**PS P-18:0_18:1**

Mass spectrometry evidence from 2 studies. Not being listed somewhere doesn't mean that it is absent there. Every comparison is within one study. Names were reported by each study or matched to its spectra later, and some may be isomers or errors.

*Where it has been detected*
- inguinal adipose tissue (Mus musculus) [1 study]
- perigonadal adipose tissue (Mus musculus) [1 study]
- spinal cord (Mus musculus) [1 study]